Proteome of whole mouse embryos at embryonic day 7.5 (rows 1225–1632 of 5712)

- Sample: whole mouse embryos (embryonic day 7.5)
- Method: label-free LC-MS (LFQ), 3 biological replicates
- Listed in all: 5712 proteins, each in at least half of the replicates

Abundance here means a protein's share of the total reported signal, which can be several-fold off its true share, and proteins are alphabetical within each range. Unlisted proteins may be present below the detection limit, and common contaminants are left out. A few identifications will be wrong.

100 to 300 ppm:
- Acp1 (Low molecular weight phosphotyrosine protein phosphatase) [Q9D358]
- Ago2 (Protein argonaute-2) [Q8CJG0]
- Agps (Alkyldihydroxyacetonephosphate synthase, peroxisomal) [Q8C0I1]
- Aifm1 (Apoptosis-inducing factor 1, mitochondrial) [Q9Z0X1]
- Akap8 (A-kinase anchor protein 8) [Q9DBR0]
- Amn (Protein amnionless) [Q99JB7]
- Anxa7 (Annexin A7) [Q07076]
- Asl (Argininosuccinate lyase) [Q91YI0]
- Atp5f1e (ATP synthase F(1) complex subunit epsilon, mitochondrial) [P56382]
- Bcat1 (Branched-chain-amino-acid aminotransferase, cytosolic) [P24288]
- Capza1 (F-actin-capping protein subunit alpha) [Q5RKN9]
- Ccar2 (Cell cycle and apoptosis regulator protein 2) [Q8VDP4]
- Ccnb1 (G2/mitotic-specific cyclin-B1) [P24860]
- Cdc73 (Parafibromin) [Q8JZM7]
- Cdh1 (Cadherin-1) [P09803]
- Col18a1 (Collagen alpha-1(XVIII) chain) [P39061]
- Coro1b (Coronin-1B) [Q9WUM3]
- Cpsf1 (Cleavage and polyadenylation specificity factor subunit 1) [Q9EPU4]
- Crabp1 (Cellular retinoic acid-binding protein 1) [P62965]
- Crnkl1 (Crooked neck-like protein 1) [P63154]
- Dad1 (Dolichyl-diphosphooligosaccharide--protein glycosyltransferase subunit DAD1) [P61804]
- Diaph1 (Protein diaphanous homolog 1) [O08808]
- Dlst (Dihydrolipoyllysine-residue succinyltransferase component of 2-oxoglutarate dehydrogenase complex, mitochondrial) [Q9D2G2]
- Dnmt3a (DNA (cytosine-5)-methyltransferase 3A) [O88508]
- Dtymk (Thymidylate kinase) [P97930]
- Eif2b4 (Translation initiation factor eIF2B subunit delta) [Q61749]
- Eif4e (Eukaryotic translation initiation factor 4E) [P63073]
- Erlin2 (Erlin-2) [Q8BFZ9]
- Erp44 (Endoplasmic reticulum resident protein 44) [Q9D1Q6]
- Flnc (Filamin-C) [Q8VHX6]
- Gnl2 (Nucleolar GTP-binding protein 2) [Q99LH1]
- Hip1 (Huntingtin-interacting protein 1) [Q8VD75]
- Mat2b (Methionine adenosyltransferase 2 subunit beta) [Q99LB6]
- Med1 (Mediator of RNA polymerase II transcription subunit 1) [Q925J9]
- Morf4l1 (Mortality factor 4-like protein 1) [P60762]
- Morf4l2 (Mortality factor 4-like protein 2) [Q9R0Q4]
- Ndufs2 (NADH dehydrogenase [ubiquinone] iron-sulfur protein 2, mitochondrial) [Q91WD5]
- Ndufs3 (NADH dehydrogenase [ubiquinone] iron-sulfur protein 3, mitochondrial) [Q9DCT2]
- Plk1 (Serine/threonine-protein kinase PLK1) [Q07832]
- Ppp4r3a (Serine/threonine-protein phosphatase 4 regulatory subunit 3A) [Q6P2K6]
- Prpf40a (Pre-mRNA-processing factor 40 homolog A) [Q9R1C7]
- Prpsap2 (Phosphoribosyl pyrophosphate synthase-associated protein 2) [Q8R574]
- Pum1 (Pumilio homolog 1) [Q80U78]
- Qdpr (Dihydropteridine reductase) [Q8BVI4]
- Rad50 (DNA repair protein RAD50) [P70388]
- Raver1 (Ribonucleoprotein PTB-binding 1) [Q9CW46]
- Rbm12 (RNA-binding protein 12) [Q8R4X3]
- Rpa2 (Replication protein A 32 kDa subunit) [Q62193]
- Samm50 (Sorting and assembly machinery component 50 homolog) [Q8BGH2]
- Snx27 (Sorting nexin-27) [Q3UHD6]
- Srsf9 (Serine/arginine-rich splicing factor 9) [Q9D0B0]
- Thumpd3 (tRNA (guanine(6)-N(2))-methyltransferase THUMP3) [P97770]
- Top2b (DNA topoisomerase 2-beta) [Q64511]
- Ubl4a (Ubiquitin-like protein 4A) [P21126]
- Ubr5 (E3 ubiquitin-protein ligase UBR5) [Q80TP3]
- Usp15 (Ubiquitin carboxyl-terminal hydrolase 15) [Q8R5H1]
- Utp14a (U3 small nucleolar RNA-associated protein 14 homolog A) [Q640M1]
- Vbp1 (Prefoldin subunit 3) [P61759]
- Xpo4 (Exportin-4) [Q9ESJ0]

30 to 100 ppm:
- Acaa2 (3-ketoacyl-CoA thiolase, mitochondrial) [Q8BWT1]
- Acad9 (Complex I assembly factor ACAD9, mitochondrial) [Q8JZN5]
- Acat1 (Acetyl-CoA acetyltransferase, mitochondrial) [Q8QZT1]
- Acot1 (Acyl-coenzyme A thioesterase 1) [O55137]
- Acsl3 (Fatty acid CoA ligase Acsl3) [Q9CZW4]
- Actc1 (Actin, alpha cardiac muscle 1) [P68033]
- Adnp (Activity-dependent neuroprotector homeobox protein) [Q9Z103]
- Adprh (ADP-ribosylhydrolase ARH1) [P54923]
- Agrn (Agrin) [A2ASQ1]
- Ahcyl1 (S-adenosylhomocysteine hydrolase-like protein 1) [Q80SW1]
- Aldh1a2 (Retinal dehydrogenase 2) [Q62148]
- Anxa2 (Annexin A2) [P07356]
- Anxa5 (Annexin A5) [P48036]
- Ap1m1 (AP-1 complex subunit mu-1) [P35585]
- Ap3b1 (AP-3 complex subunit beta-1) [Q9Z1T1]
- Ap3d1 (AP-3 complex subunit delta-1) [O54774]
- Arfgap2 (ADP-ribosylation factor GTPase-activating protein 2) [Q99K28]
- Arglu1 (Arginine and glutamate-rich protein 1) [Q3UL36]
- Arpc3 (Actin-related protein 2/3 complex subunit 3) [Q9JM76]
- Arpc5 (Actin-related protein 2/3 complex subunit 5) [Q9CPW4]
- Ass1 (Argininosuccinate synthase) [P16460]
- Atp13a1 (Endoplasmic reticulum transmembrane helix translocase) [Q9EPE9]
- Atp1b3 (Sodium/potassium-transporting ATPase subunit beta-3) [P97370]
- Atp2b1 (Plasma membrane calcium-transporting ATPase 1) [G5E829]
- Atp5me (ATP synthase F(0) complex subunit e, mitochondrial) [Q06185]
- Atp5mg (ATP synthase F(0) complex subunit g, mitochondrial) [Q9CPQ8]
- Atp6v1c1 (V-type proton ATPase subunit C 1) [Q9Z1G3]
- Atp6v1e1 (V-type proton ATPase subunit E 1) [P50518]
- Atrx (Transcriptional regulator ATRX) [Q61687]
- Bcas2 (Pre-mRNA-splicing factor SPF27) [Q9D287]
- Bcat2 (Branched-chain-amino-acid aminotransferase, mitochondrial) [O35855]
- Bccip (BRCA2 and CDKN1A-interacting protein) [Q9CWI3]
- Bms1 (BMS1 homolog, ribosome assembly protein (Yeast)) [Q6PGF5]
- Btaf1 (B-TFIID TATA-box binding protein associated factor 1) [E9QAE3]
- Bud31 (Protein BUD31 homolog) [Q6PGH1]
- Calu (Calumenin) [O35887]
- Casp3 (Caspase-3) [P70677]
- Cd2ap (CD2-associated protein) [Q9JLQ0]
- Cdc23 (Cell division cycle protein 23 homolog) [Q8BGZ4]
- Cebpz (CCAAT/enhancer-binding protein zeta) [P53569]
- Cfdp1 (Craniofacial development protein 1) [O88271]
- Chchd3 (MICOS complex subunit Mic19) [Q9CRB9]
- Chd1 (Chromodomain-helicase-DNA-binding protein 1) [P40201]
- Cherp (Calcium homeostasis endoplasmic reticulum protein) [Q8CGZ0]
- Cip2a (Protein CIP2A) [Q8BWY9]
- Clint1 (Clathrin interactor 1) [Q99KN9]
- Clptm1 (Putative lipid scramblase CLPTM1) [Q8VBZ3]
- Clpx (ATP-dependent clpX-like chaperone, mitochondrial) [Q9JHS4]
- Cnpy2 (Protein canopy homolog 2) [Q9QXT0]
- Col4a2 (Collagen alpha-2(IV) chain) [P08122]
- Cope (Coatomer subunit epsilon) [O89079]
- Copg2 (Coatomer subunit gamma-2) [Q9QXK3]
- Cops6 (COP9 signalosome complex subunit 6) [O88545]
- Cops8 (COP9 signalosome complex subunit 8) [Q8VBV7]
- Copz1 (Coatomer subunit zeta-1) [P61924]
- Cox5b (Cytochrome c oxidase subunit 5B, mitochondrial) [P19536]
- Cox6b1 (Cytochrome c oxidase subunit 6B1) [P56391]
- Cpne1 (Copine-1) [Q8C166]
- Cpox (Oxygen-dependent coproporphyrinogen-III oxidase, mitochondrial) [P36552]
- Cpsf2 (Cleavage and polyadenylation specificity factor subunit 2) [O35218]
- Crmp1 (Dihydropyrimidinase-related protein 1) [P97427]
- Cstb (Cystatin-B) [Q62426]
- Cstf2 (Cleavage stimulation factor subunit 2) [Q8BIQ5]
- Cstf3 (Cleavage stimulation factor subunit 3) [Q99LI7]
- Ctnnbl1 (Beta-catenin-like protein 1) [Q9CWL8]
- Ctr9 (RNA polymerase-associated protein CTR9 homolog) [Q62018]
- Ctsc (Dipeptidyl peptidase 1) [P97821]
- Ctsl (Procathepsin L) [P06797]
- Cyc1 (Cytochrome c1, heme protein, mitochondrial) [Q9D0M3]
- Cycs (Cytochrome c, somatic) [P62897]
- Dbnl (Drebrin-like protein) [Q62418]
- Dcaf13 (DDB1- and CUL4-associated factor 13) [Q6PAC3]
- Ddah2 (Putative hydrolase DDAH2) [Q99LD8]
- Ddi2 (Protein DDI1 homolog 2) [A2ADY9]
- Ddx47 (Probable ATP-dependent RNA helicase DDX47) [Q9CWX9]
- Ddx54 (ATP-dependent RNA helicase DDX54) [Q8K4L0]
- Dhcr24 (Delta(24)-sterol reductase) [Q8VCH6]
- Dhx36 (ATP-dependent DNA/RNA helicase DHX36) [Q8VHK9]
- Dhx37 (DEAH (Asp-Glu-Ala-His) box polypeptide 37) [Q6NZL1]
- Dicer1 (Endoribonuclease Dicer) [Q8R418]
- Dimt1 (Dimethyladenosine transferase) [Q9D0D4]
- Dnajc9 (DnaJ homolog subfamily C member 9) [Q91WN1]
- Dnm2 (Dynamin-2) [P39054]
- Dnph1 (5-hydroxymethyl-dUMP N-hydrolase) [Q80VJ3]
- Dock11 (Dedicator of cytokinesis protein 11) [A2AF47]
- Dock7 (Dedicator of cytokinesis protein 7) [Q8R1A4]
- Dpf2 (Zinc finger protein ubi-d4) [Q61103]
- Dpy30 (Protein dpy-30 homolog) [Q99LT0]
- Dusp9 (Dual specificity protein phosphatase) [Q7TNL7]
- Dync1i2 (Cytoplasmic dynein 1 intermediate chain 2) [O88487]
- Dync1li1 (Cytoplasmic dynein 1 light intermediate chain 1) [Q8R1Q8]
- Eef1e1 (Eukaryotic translation elongation factor 1 epsilon-1) [Q9D1M4]
- Eif2b1 (Translation initiation factor eIF2B subunit alpha) [Q99LC8]
- Eif2b2 (Translation initiation factor eIF2B subunit beta) [Q99LD9]
- Eif2b3 (Translation initiation factor eIF2B subunit gamma) [B1AUN2]
- Emg1 (Ribosomal RNA small subunit methyltransferase NEP1) [O35130]
- Eml4 (Echinoderm microtubule-associated protein-like 4) [Q3UMY5]
- Epb41 (Protein 4.1) [P48193]
- Epb41l2 (Band 4.1-like protein 2) [O70318]
- Ephb4 (Ephrin type-B receptor 4) [P54761]
- Eps15l1 (Epidermal growth factor receptor substrate 15-like 1) [Q60902]
- Ercc6l (DNA excision repair protein ERCC-6-like) [Q8BHK9]
- Esf1 (ESF1 homolog) [Q3V1V3]
- Exosc10 (Exosome complex component 10) [P56960]
- Exosc8 (Exosome complex component RRP43) [Q9D753]
- Faf1 (FAS-associated factor 1) [P54731]
- Far1 (Fatty acyl-CoA reductase 1) [Q922J9]
- Fermt2 (Fermitin family homolog 2) [Q8CIB5]
- Fga (Fibrinogen alpha chain) [E9PV24]
- Fgb (Fibrinogen beta chain) [Q8K0E8]
- Fgg (Fibrinogen gamma chain) [Q8VCM7]
- Fhl1 (Four and a half LIM domains protein 1) [P97447]
- Fkbp5 (Peptidyl-prolyl cis-trans isomerase FKBP5) [Q64378]
- Flii (Protein flightless-1 homolog) [Q9JJ28]
- Fxr2 (FMR1 autosomal homolog 2) [Q6P5B5]
- Gdi1 (Rab GDP dissociation inhibitor alpha) [P50396]
- Gfpt1 (Glutamine--fructose-6-phosphate aminotransferase [isomerizing] 1) [P47856]
- Gga2 (ADP-ribosylation factor-binding protein GGA2) [Q6P5E6]
- Gigyf2 (GRB10-interacting GYF protein 2) [Q6Y7W8]
- Gja1 (Gap junction alpha-1 protein) [P23242]
- Gmfb (Glia maturation factor beta) [Q9CQI3]
- Gnai3 (Guanine nucleotide-binding protein G(i) subunit alpha-3) [Q9DC51]
- Golgb1 (Golgin B1) [E9PVZ8]
- Gpx4 (Phospholipid hydroperoxide glutathione peroxidase GPX4) [O70325]
- Grb2 (Growth factor receptor-bound protein 2) [Q60631]
- Grwd1 (Glutamate-rich WD repeat-containing protein 1) [Q810D6]
- Gstm1 (Glutathione S-transferase Mu 1) [P10649]
- Gsto1 (Glutathione S-transferase omega-1) [O09131]
- Gtf2f2 (General transcription factor IIF subunit 2) [Q8R0A0]
- Gtf3c1 (General transcription factor 3C polypeptide 1) [Q8K284]
- H1-0 (Histone H1.0) [P10922]
- Hadh (Hydroxyacyl-coenzyme A dehydrogenase, mitochondrial) [Q61425]
- Hadhb (Trifunctional enzyme subunit beta, mitochondrial) [Q99JY0]
- Hdac2 (Histone deacetylase 2) [P70288]
- Hdac6 (Protein deacetylase HDAC6) [Q9Z2V5]
- Hectd1 (E3 ubiquitin-protein ligase HECTD1) [Q69ZR2]
- Hnrnpul1 (Heterogeneous nuclear ribonucleoprotein U-like protein 1) [Q8VDM6]
- Hspbap1 (HSPB1-associated protein 1) [Q8BK58]
- Hspbp1 (Hsp70-binding protein 1) [Q99P31]
- Impdh1 (Inosine-5'-monophosphate dehydrogenase 1) [P50096]
- Ints1 (Integrator complex subunit 1) [Q6P4S8]
- Ints4 (Integrator complex subunit 4) [Q8CIM8]
- Ints7 (Integrator complex subunit 7) [Q7TQK1]
- Itpa (Inosine triphosphate pyrophosphatase) [Q9D892]
- Kdm3b (Lysine-specific demethylase 3B) [Q6ZPY7]
- Kif20a (Kinesin-like protein KIF20A) [P97329]
- Kif23 (Kinesin-like protein KIF23) [E9Q5G3]
- Kif2a (Kinesin-like protein KIF2A) [P28740]
- Kif2c (Kinesin-like protein KIF2C) [Q922S8]
- Kif4 (Chromosome-associated kinesin KIF4) [P33174]
- Kpna1 (Importin subunit alpha-5) [Q60960]
- Kpna4 (Importin subunit alpha-3) [O35343]
- Krr1 (KRR1 small subunit processome component homolog) [Q8BGA5]
- Lama5 (Laminin subunit alpha-5) [Q61001]
- Lamp1 (Lysosome-associated membrane glycoprotein 1) [P11438]
- Larp7 (La-related protein 7) [Q05CL8]
- Lasp1 (LIM and SH3 domain protein 1) [Q61792]
- Lcp1 (Plastin-2) [Q61233]
- Letm1 (Mitochondrial proton/calcium exchanger protein) [Q9Z2I0]
- Lgals1 (Galectin-1) [P16045]
- Lig3 (DNA ligase 3) [P97386]
- Lman1 (Protein ERGIC-53) [Q9D0F3]
- Lman2 (Vesicular integral-membrane protein VIP36) [Q9DBH5]
- Lrp1 (Prolow-density lipoprotein receptor-related protein 1) [Q91ZX7]
- Lsm3 (U6 snRNA-associated Sm-like protein LSm3) [P62311]
- Lsm5 (U6 snRNA-associated Sm-like protein LSm5) [P62322]
- Luc7l (Putative RNA-binding protein Luc7-like 1) [Q9CYI4]
- Lypla2 (Acyl-protein thioesterase 2) [Q9WTL7]
- Macroh2a1 (Core histone macro-H2A.1) [Q9QZQ8]
- Mad1l1 (Mitotic spindle assembly checkpoint protein MAD1) [Q9WTX8]
- Mapk15 (Mitogen-activated protein kinase 15) [Q80Y86]
- Mbd3 (Methyl-CpG-binding domain protein 3) [Q9Z2D8]
- Mesd (LRP chaperone MESD) [Q9ERE7]
- Mocs3 (Adenylyltransferase and sulfurtransferase MOCS3) [A2BDX3]
- Mogs (Mannosyl-oligosaccharide glucosidase) [Q80UM7]
- Mphosph10 (U3 small nucleolar ribonucleoprotein protein MPP10) [Q810V0]
- Mrps16 (Small ribosomal subunit protein bS16m) [Q9CPX7]
- Mtdh (Protein LYRIC) [Q80WJ7]
- Mtpn (Myotrophin) [P62774]
- Mug1 (Murinoglobulin-1) [P28665]
- Naa10 (N-alpha-acetyltransferase 10) [Q9QY36]
- Naa25 (N-alpha-acetyltransferase 25, NatB auxiliary subunit) [Q8BWZ3]
- Nacc1 (Nucleus accumbens-associated protein 1) [Q7TSZ8]
- Nae1 (NEDD8-activating enzyme E1 regulatory subunit) [Q8VBW6]
- Nans (N-acetylneuraminate-9-phosphate synthase) [Q99J77]
- Ncaph (Condensin complex subunit 2) [Q8C156]
- Ndufa10 (NADH dehydrogenase [ubiquinone] 1 alpha subcomplex subunit 10, mitochondrial) [Q99LC3]
- Ndufa9 (NADH dehydrogenase [ubiquinone] 1 alpha subcomplex subunit 9, mitochondrial) [Q9DC69]
- Nip7 (60S ribosome subunit biogenesis protein NIP7 homolog) [Q9CXK8]
- Nob1 (RNA-binding protein NOB1) [Q8BW10]
- Nol11 (Nucleolar protein 11) [Q8BJW5]
- Nol9 (Polynucleotide 5'-hydroxyl-kinase NOL9) [Q3TZX8]
- Nomo1 (BOS complex subunit NOMO1) [Q6GQT9]
- Nop16 (Nucleolar protein 16) [Q9CPT5]
- Nrdc (Nardilysin) [Q8BHG1]
- Nucb1 (Nucleobindin-1) [Q02819]
- Nup54 (Nuclear pore complex protein Nup54) [Q8BTS4]
- Ogdhl (2-oxoglutarate dehydrogenase-like, mitochondrial) [B2RXT3]
- Oxsr1 (Serine/threonine-protein kinase OSR1) [Q6P9R2]
- Pacsin2 (Protein kinase C and casein kinase substrate in neurons protein 2) [Q9WVE8]
- Pafah1b3 (Platelet-activating factor acetylhydrolase IB subunit alpha1) [Q61205]
- Pak1ip1 (p21-activated protein kinase-interacting protein 1) [Q9DCE5]
- Papola (Poly(A) polymerase alpha) [Q61183]
- Pbrm1 (Protein polybromo-1) [Q8BSQ9]
- Pcnp (PEST proteolytic signal-containing nuclear protein) [Q6P8I4]
- Pdlim1 (PDZ and LIM domain protein 1) [O70400]
- Pdlim5 (PDZ and LIM domain protein 5) [Q8CI51]
- Pds5b (Sister chromatid cohesion protein PDS5 homolog B) [Q4VA53]
- Pfdn4 (Prefoldin subunit 4) [E9Q6U4]
- Pgm3 (Phosphoacetylglucosamine mutase) [Q9CYR6]
- Pgp (Glycerol-3-phosphate phosphatase) [Q8CHP8]
- Pgrmc1 (Membrane-associated progesterone receptor component 1) [O55022]
- Phf5a (PHD finger-like domain-containing protein 5A) [P83870]
- Pin1 (Peptidyl-prolyl cis-trans isomerase NIMA-interacting 1) [Q9QUR7]
- Pmpca (Mitochondrial-processing peptidase subunit alpha) [Q9DC61]
- Podxl (Podocalyxin) [Q9R0M4]
- Pola1 (DNA polymerase alpha catalytic subunit) [P33609]
- Pold2 (DNA polymerase delta subunit 2) [O35654]
- Poldip3 (Polymerase delta-interacting protein 3) [Q8BG81]
- Pole (DNA polymerase epsilon catalytic subunit A) [Q9WVF7]
- Polr1c (DNA-directed RNA polymerases I and III subunit RPAC1) [P52432]
- Polr2h (DNA-directed RNA polymerases I, II, and III subunit RPABC3) [Q923G2]
- Ppp1r12a (Protein phosphatase 1 regulatory subunit 12A) [Q9DBR7]
- Ppp5c (Serine/threonine-protein phosphatase 5) [Q60676]
- Prdx3 (Thioredoxin-dependent peroxide reductase, mitochondrial) [P20108]
- Prdx5 (Peroxiredoxin-5, mitochondrial) [P99029]
- Prim2 (DNA primase large subunit) [P33610]
- Prpsap1 (Phosphoribosyl pyrophosphate synthase-associated protein 1) [Q9D0M1]
- Prrc2a (Protein PRRC2A) [Q7TSC1]
- Prxl2a (Peroxiredoxin-like 2A) [Q9CYH2]
- Ptpn11 (Tyrosine-protein phosphatase non-receptor type 11) [P35235]
- Ptrh2 (Peptidyl-tRNA hydrolase 2, mitochondrial) [Q8R2Y8]
- Pus7 (Pseudouridylate synthase 7 homolog) [Q91VU7]
- Pwp2 (Periodic tryptophan protein 2 homolog) [Q8BU03]
- Pycr3 (Pyrroline-5-carboxylate reductase 3) [Q9DCC4]
- Qki (KH domain-containing RNA-binding protein QKI) [Q9QYS9]
- Qprt (Nicotinate-nucleotide pyrophosphorylase [carboxylating]) [Q91X91]
- Rab10 (Ras-related protein Rab-10) [P61027]
- Rab5c (Ras-related protein Rab-5C) [P35278]
- Rabggta (Geranylgeranyl transferase type-2 subunit alpha) [Q9JHK4]
- Rap1gds1 (Rap1 GTPase-GDP dissociation stimulator 1) [E9Q912]
- Rbm10 (RNA-binding protein 10) [Q99KG3]
- Rbm22 (Pre-mRNA-splicing factor RBM22) [Q8BHS3]
- Rbm26 (RNA-binding protein 26) [Q6NZN0]
- Rbm28 (RNA-binding protein 28) [Q8CGC6]
- Rbm8a (RNA-binding protein 8A) [Q9CWZ3]
- Rbp1 (Retinol-binding protein 1) [Q00915]
- Rbpms (RNA-binding protein with multiple splicing) [Q9WVB0]
- Rnf114 (E3 ubiquitin-protein ligase RNF114) [Q9ET26]
- Rnf2 (E3 ubiquitin-protein ligase RING2) [Q9CQJ4]
- Rnmt (mRNA cap guanine-N(7) methyltransferase) [Q9D0L8]
- Rnps1 (RNA-binding protein with serine-rich domain 1) [Q99M28]
- Rpap3 (RNA polymerase II-associated protein 3) [Q9D706]
- Rpf2 (Ribosome production factor 2 homolog) [Q9JJ80]
- Rpl38 (Large ribosomal subunit protein eL38) [Q9JJI8]
- Rps27l (Small ribosomal subunit protein eS27-like) [Q6ZWY3]
- Rps6ka3 (Ribosomal protein S6 kinase alpha-3) [P18654]
- Rrp9 (U3 small nucleolar RNA-interacting protein 2) [Q91WM3]
- Rtf1 (RNA polymerase-associated protein RTF1 homolog) [A2AQ19]
- Rtn1 (Reticulon-1) [Q8K0T0]
- Sacm1l (Phosphatidylinositol-3-phosphatase SAC1) [Q9EP69]
- Sar1a (Small COPII coat GTPase SAR1A) [P36536]
- Sbds (Ribosome maturation protein SBDS) [P70122]
- Scfd1 (Sec1 family domain-containing protein 1) [Q8BRF7]
- Sdad1 (Protein SDA1 homolog) [Q80UZ2]
- Sec13 (Protein SEC13 homolog) [Q9D1M0]
- Sec23ip (SEC23-interacting protein) [Q6NZC7]
- Sec63 (Translocation protein SEC63 homolog) [Q8VHE0]
- Selenoh (Selenoprotein H) [Q3UQA7]
- Sephs1 (Selenide, water dikinase 1) [Q8BH69]
- Serpina1d (Alpha-1-antitrypsin 1-4) [Q00897]
- Sh3gl1 (Endophilin-A2) [Q62419]
- Skic8 (Superkiller complex protein 8) [Q9ERF3]
- Slc16a3 (Monocarboxylate transporter 4) [P57787]
- Slc25a11 (Mitochondrial 2-oxoglutarate/malate carrier protein) [Q9CR62]
- Smarcb1 (SWI/SNF-related matrix-associated actin-dependent regulator of chromatin subfamily B member 1) [Q9ESU0]
- Smarce1 (SWI/SNF-related matrix-associated actin-dependent regulator of chromatin subfamily E member 1) [O54941]
- Smpd4 (Sphingomyelin phosphodiesterase 4) [Q6ZPR5]
- Sms (Spermine synthase) [P97355]
- Snap23 (Synaptosomal-associated protein 23) [O09044]
- Snrpc (U1 small nuclear ribonucleoprotein C) [Q62241]
- Snrpe (Small nuclear ribonucleoprotein E) [P62305]
- Snx6 (Sorting nexin-6) [Q6P8X1]
- Spats2 (Spermatogenesis-associated serine-rich protein 2) [Q8K1N4]
- Srpra (Signal recognition particle receptor subunit alpha) [Q9DBG7]
- Srsf5 (Serine/arginine-rich splicing factor 5) [O35326]
- Ssbp1 (Single-stranded DNA-binding protein, mitochondrial) [Q9CYR0]
- Ssr1 (Translocon-associated protein subunit alpha) [Q9CY50]
- Ssr4 (Translocon-associated protein subunit delta) [Q62186]
- Ssu72 (RNA polymerase II subunit A C-terminal domain phosphatase SSU72) [Q9CY97]
- Stag2 (Cohesin subunit SA-2) [O35638]
- Stk24 (Serine/threonine-protein kinase 24) [Q99KH8]
- Strbp (Spermatid perinuclear RNA-binding protein) [Q91WM1]
- Stub1 (E3 ubiquitin-protein ligase CHIP) [Q9WUD1]
- Stx8 (Syntaxin-8) [O88983]
- Tbc1d15 (TBC1 domain family member 15) [Q9CXF4]
- Tbl1x (F-box-like/WD repeat-containing protein TBL1X) [Q9QXE7]
- Tdh (L-threonine 3-dehydrogenase, mitochondrial) [Q8K3F7]
- Tex10 (Testis-expressed protein 10) [Q3URQ0]
- Tfam (Transcription factor A, mitochondrial) [P40630]
- Tfg (PB1 domain-containing protein) [Q9D828]
- Thoc1 (THO complex subunit 1) [Q8R3N6]
- Thoc2 (THO complex subunit 2) [B1AZI6]
- Thoc6 (THO complex subunit 6 homolog) [Q5U4D9]
- Thumpd1 (THUMP domain-containing protein 1) [Q99J36]
- Tial1 (Nucleolysin TIAR) [P70318]
- Timm44 (Mitochondrial import inner membrane translocase subunit TIM44) [O35857]
- Timm8a1 (Mitochondrial import inner membrane translocase subunit Tim8 A) [Q9WVA2]
- Tmed10 (Transmembrane emp24 domain-containing protein 10) [Q9D1D4]
- Tmed9 (Transmembrane emp24 domain-containing protein 9) [Q99KF1]
- Tmem214 (Transmembrane protein 214) [Q8BM55]
- Tmod3 (Tropomodulin-3) [Q9JHJ0]
- Tpx2 (Targeting protein for Xklp2) [A2APB8]
- Tra2a (Transformer-2 protein homolog alpha) [Q6PFR5]
- Trim33 (E3 ubiquitin-protein ligase TRIM33) [Q99PP7]
- Trim71 (E3 ubiquitin-protein ligase TRIM71) [Q1PSW8]
- Trip13 (Pachytene checkpoint protein 2 homolog) [Q3UA06]
- Trnt1 (CCA tRNA nucleotidyltransferase 1, mitochondrial) [Q8K1J6]
- Tubb6 (Tubulin beta-6 chain) [Q922F4]
- Twf1 (Twinfilin-1) [Q91YR1]
- Uaca (Uveal autoantigen with coiled-coil domains and ankyrin repeats) [Q8CGB3]
- Uba3 (NEDD8-activating enzyme E1 catalytic subunit) [Q8C878]
- Ube2o ((E3-independent) E2 ubiquitin-conjugating enzyme UBE2O) [Q6ZPJ3]
- Ube2z (Ubiquitin-conjugating enzyme E2 Z) [Q3UE37]
- Ube3a (Ubiquitin-protein ligase E3A) [O08759]
- Ubxn1 (UBX domain-containing protein 1) [Q922Y1]
- Uchl1 (Ubiquitin carboxyl-terminal hydrolase isozyme L1) [Q9R0P9]
- Unc45a (Protein unc-45 homolog A) [Q99KD5]
- Uqcrb (Cytochrome b-c1 complex subunit 7) [Q9D855]
- Urod (Uroporphyrinogen decarboxylase) [P70697]
- Usp47 (Ubiquitin carboxyl-terminal hydrolase 47) [Q8BY87]
- Vapb (Vesicle-associated membrane protein-associated protein B) [Q9QY76]
- Vps29 (Vacuolar protein sorting-associated protein 29) [Q9QZ88]
- Vrk1 (Serine/threonine-protein kinase VRK1) [Q80X41]
- Wbp11 (WW domain-binding protein 11) [Q923D5]
- Wdr46 (WD repeat-containing protein 46) [A0A068BFS0]
- Wdr75 (WD repeat-containing protein 75) [Q3U821]
- Wdr82 (WD repeat-containing protein 82) [Q8BFQ4]
- Xab2 (Pre-mRNA-splicing factor SYF1) [Q9DCD2]
- Xpot (Exportin-T) [Q9CRT8]
- Ybx3 (Y-box-binding protein 3) [Q9JKB3]
- Yme1l1 (ATP-dependent zinc metalloprotease YME1L1) [O88967]
- Zfr (Zinc finger RNA-binding protein) [O88532]
- Zmym2 (Zinc finger MYM-type protein 2) [Q9CU65]
- Zmym4 (Zinc finger MYM-type protein 4) [A2A791]
- Znf638 (Zinc finger protein 638) [Q61464]
- Zpr1 (Zinc finger protein ZPR1) [Q62384]
- Zw10 (Centromere/kinetochore protein zw10 homolog) [O54692]
- Zyx (Zyxin) [Q62523]